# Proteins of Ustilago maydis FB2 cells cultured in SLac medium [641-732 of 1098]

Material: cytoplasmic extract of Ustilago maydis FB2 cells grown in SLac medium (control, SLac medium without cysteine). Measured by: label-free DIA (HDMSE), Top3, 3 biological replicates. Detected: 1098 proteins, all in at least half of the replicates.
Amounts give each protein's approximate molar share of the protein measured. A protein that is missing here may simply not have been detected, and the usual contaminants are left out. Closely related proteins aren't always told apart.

| Gene | Name | Organism | Abundance (%) |
| --- | --- | --- | --- |
| UMAG_05812 | Cyclohexanone monooxygenase | Mycosarcoma maydis | 0.02 |
| UMAG_00315 | biotin synthase | Mycosarcoma maydis | 0.02 |
| UMAG_00199 | Eukaryotic translation initiation factor 3 subunit H | Mycosarcoma maydis | 0.02 |
| UMAG_01651 | Putative Rab family GTPase YPT31 | Mycosarcoma maydis | 0.02 |
| UMAG_03921 | Clathrin heavy chain | Mycosarcoma maydis | 0.02 |
| UMAG_05880 | Putative methylsterol monooxygenase | Mycosarcoma maydis | 0.02 |
| UMAG_11922 | chitin deacetylase | Mycosarcoma maydis | 0.02 |
| UMAG_10435 | Putative ran GTPase activating protein 1 | Mycosarcoma maydis | 0.02 |
| UMAG_12236 | Putative NADP(+)-dependent dehydrogenase | Mycosarcoma maydis | 0.02 |
| UMAG_10723 | RRM domain-containing protein | Mycosarcoma maydis | 0.02 |
| UMAG_11795 | Glutathione s-transferase 3 | Mycosarcoma maydis | 0.02 |
| UMAG_01355 | Eukaryotic translation initiation factor 3 subunit M | Mycosarcoma maydis | 0.019 |
| UMAG_11461 | porphobilinogen synthase | Mycosarcoma maydis | 0.019 |
| UMAG_11918 | RNA polymerase II degradation factor 1 | Mycosarcoma maydis | 0.019 |
| UMAG_06236 | 3_4-dihydroxy-2-butanone 4-phosphate synthase | Mycosarcoma maydis | 0.019 |
| UMAG_10488 | MICOS complex subunit MIC10 | Mycosarcoma maydis | 0.019 |
| UMAG_06188 | E1 ubiquitin-activating enzyme | Mycosarcoma maydis | 0.019 |
| UMAG_03654 | K Homology domain-containing protein | Mycosarcoma maydis | 0.019 |
| UMAG_11349 | Uncharacterized protein | Mycosarcoma maydis | 0.019 |
| UMAG_05204 | Uncharacterized protein | Mycosarcoma maydis | 0.019 |
| UMAG_05091 | Putative translation initiation factor eIF2 beta subunit (Isoform A) | Mycosarcoma maydis | 0.019 |
| UMAG_04430 | S-formylglutathione hydrolase | Mycosarcoma maydis | 0.019 |
| UMAG_03756 | DNA 3'-5' helicase | Mycosarcoma maydis | 0.019 |
| UMAG_03539 | BAR domain-containing protein | Mycosarcoma maydis | 0.018 |
| YOP1 | Protein YOP1 | Mycosarcoma maydis | 0.018 |
| MET3 | Sulfate adenylyltransferase | Mycosarcoma maydis | 0.018 |
| UMAG_00864 | Putative zuotin | Mycosarcoma maydis | 0.018 |
| UMAG_10685 | Putative multiprotein bridging factor mediates GCN4-dependent transcriptional activation | Mycosarcoma maydis | 0.018 |
| UMAG_02437 | Putative NADH2 dehydrogenase (Ubiquinone) | Mycosarcoma maydis | 0.018 |
| UMAG_03947 | Putative carboxypeptidase 2 | Mycosarcoma maydis | 0.018 |
| UMAG_05970 | Aldehyde dehydrogenase domain-containing protein | Mycosarcoma maydis | 0.018 |
| UMAG_10038 | Putative multifunctional beta-oxidation protein | Mycosarcoma maydis | 0.018 |
| UMAG_06421 | CobW/HypB/UreG nucleotide-binding domain-containing protein | Mycosarcoma maydis | 0.018 |
| UMAG_10726 | HPt domain-containing protein | Mycosarcoma maydis | 0.018 |
| NHP6 | Non-histone chromosomal protein 6 | Mycosarcoma maydis | 0.018 |
| DED1 | ATP-dependent RNA helicase DED1 | Mycosarcoma maydis | 0.017 |
| UMAG_15018 | Uncharacterized protein | Mycosarcoma maydis | 0.017 |
| UMAG_03647 | Ceramide very long chain fatty acid hydroxylase | Mycosarcoma maydis | 0.017 |
| UMAG_11624 | Uncharacterized protein | Mycosarcoma maydis | 0.017 |
| UMAG_05023 | Putative monosaccharide transporter | Mycosarcoma maydis | 0.017 |
| UMAG_11574 | Carboxymuconolactone decarboxylase-like domain-containing protein | Mycosarcoma maydis | 0.017 |
| UMAG_11848 | Putative Myosin regulatory light chain cdc4 | Mycosarcoma maydis | 0.017 |
| UMAG_01009 | Glycogen [starch] synthase | Mycosarcoma maydis | 0.017 |
| UMAG_02559 | Putative ran-specific GTPase-activating protein | Mycosarcoma maydis | 0.017 |
| UMAG_11382 | Putative 2-Nitropropane dioxygenase | Mycosarcoma maydis | 0.017 |
| UMAG_03192 | Uncharacterized protein | Mycosarcoma maydis | 0.017 |
| UMAG_06234 | Putative proteasome core particle subunit alpha 1 | Mycosarcoma maydis | 0.017 |
| UMAG_01885 | Putative Alcohol dehydrogenase | Mycosarcoma maydis | 0.017 |
| UMAG_02134 | GH16 domain-containing protein | Mycosarcoma maydis | 0.017 |
| UMAG_03811 | 6-phosphogluconolactonase | Mycosarcoma maydis | 0.017 |
| UMAG_05644 | Enoyl reductase (ER) domain-containing protein | Mycosarcoma maydis | 0.016 |
| UMAG_01212 | Electron transfer flavoprotein-ubiquinone oxidoreductase | Mycosarcoma maydis | 0.016 |
| UMAG_01533 | N-acetyltransferase domain-containing protein | Mycosarcoma maydis | 0.016 |
| UMAG_11276 | Protein PBDC1 homolog | Mycosarcoma maydis | 0.016 |
| UMAG_03158 | Enoyl-CoA hydratase | Mycosarcoma maydis | 0.016 |
| UMAG_00812 | Putative bifunctional purine biosynthetic protein ade1 | Mycosarcoma maydis | 0.016 |
| UMAG_05919 | glutamate-5-semialdehyde dehydrogenase | Mycosarcoma maydis | 0.016 |
| UMAG_01894 | Uncharacterized protein | Mycosarcoma maydis | 0.016 |
| UMAG_03851 | Adenylosuccinate synthetase | Mycosarcoma maydis | 0.016 |
| UMAG_00945 | Putative n-acetyl-gamma-glutamyl-phosphate reductase | Mycosarcoma maydis | 0.016 |
| UMAG_03678 | PH domain-containing protein | Mycosarcoma maydis | 0.016 |
| UMAG_11514 | Putative High-affinity glucose transporter | Mycosarcoma maydis | 0.015 |
| UMAG_11945 | Phosphotransferase | Mycosarcoma maydis | 0.015 |
| UMAG_11099 | methionine--tRNA ligase | Mycosarcoma maydis | 0.015 |
| UMAG_04223 | Putative glutaredoxin | Mycosarcoma maydis | 0.015 |
| UMAG_05548 | L-ascorbate oxidase | Mycosarcoma maydis | 0.015 |
| UMAG_00560 | Putative glycogen synthase kinase 3 alpha | Mycosarcoma maydis | 0.015 |
| UMAG_06063 | Glutamate decarboxylase | Mycosarcoma maydis | 0.015 |
| UMAG_11437 | Putative phosphatidylinositol-4-OH kinase regulator | Mycosarcoma maydis | 0.015 |
| UMAG_02385 | Phospho-2-dehydro-3-deoxyheptonate aldolase | Mycosarcoma maydis | 0.015 |
| UMAG_01279 | T-complex protein 1 subunit alpha | Mycosarcoma maydis | 0.015 |
| UMAG_01321 | Eukaryotic translation initiation factor 3 subunit D | Mycosarcoma maydis | 0.015 |
| UMAG_05610 | Succinate-semialdehyde dehydrogenase | Mycosarcoma maydis | 0.015 |
| UMAG_10073 | Lincomycin-condensing protein lmbA | Mycosarcoma maydis | 0.015 |
| UMAG_15026 | Putative maltase | Mycosarcoma maydis | 0.015 |
| UMAG_15053 | Uncharacterized protein | Mycosarcoma maydis | 0.015 |
| UMAG_10104 | Putative glycerol 2-dehydrogenase (NADP(+)) | Mycosarcoma maydis | 0.014 |
| UMAG_03763 | Thioredoxin reductase | Mycosarcoma maydis | 0.014 |
| UMAG_11596 | CRAL-TRIO domain-containing protein | Mycosarcoma maydis | 0.014 |
| UMAG_03599 | Putative septin CDC12 | Mycosarcoma maydis | 0.014 |
| UMAG_02980 | dihydroxy-acid dehydratase | Mycosarcoma maydis | 0.014 |
| UMAG_06377 | Eukaryotic translation initiation factor 4E | Mycosarcoma maydis | 0.014 |
| UMAG_10643 | Dihydroorotate dehydrogenase (quinone)_ mitochondrial | Ustilago maydis | 0.014 |
| UMAG_05014 | non-specific serine/threonine protein kinase | Mycosarcoma maydis | 0.014 |
| UMAG_02212 | Trehalase | Mycosarcoma maydis | 0.014 |
| UMAG_01726 | Adenylyl-sulfate kinase | Mycosarcoma maydis | 0.014 |
| UMAG_11807 | ATP phosphoribosyltransferase | Mycosarcoma maydis | 0.014 |
| UMAG_01700 | ABC transporter domain-containing protein | Mycosarcoma maydis | 0.014 |
| UMAG_05863 | Ubiquitin-like domain-containing protein | Mycosarcoma maydis | 0.014 |
| UMAG_02592 | 2-hydroxy-3-oxopropionate reductase | Mycosarcoma maydis | 0.014 |
| UMAG_11207 | Purine nucleoside phosphorylase | Mycosarcoma maydis | 0.014 |
| UMAG_03037 | BOI1-BEM1 protein-binding protein | Mycosarcoma maydis | 0.014 |